rfc3 (MGC115007 protein), Xenopus laevis

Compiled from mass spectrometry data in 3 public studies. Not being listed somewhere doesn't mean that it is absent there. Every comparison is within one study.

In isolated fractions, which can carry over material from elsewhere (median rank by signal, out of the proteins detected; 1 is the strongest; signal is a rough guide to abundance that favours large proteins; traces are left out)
• egg extract, chromatin — no. 88 of 1100 (2 studies, 20 to 160)

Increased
• UV-C irradiated DNA vs untreated DNA — sperm chromatin re-isolated from Xenopus laevis egg extract — 7.5-fold (n=4)
• UV-C (2000 J/m2) treated vs untreated sperm chromatin, both in mock-depleted extract — chromatin-bound proteins from sperm chromatin incubated in Xenopus laevis egg extract — 2.8-fold (n=4)

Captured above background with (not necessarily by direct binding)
• SCAI-C antibody pull-down vs control IgG — antibody pull-downs from Xenopus laevis egg extract — 58-fold (n=4)
• DNA beads vs control — DNA-bead pull-downs from Xenopus laevis egg extract — 15-fold (n=4)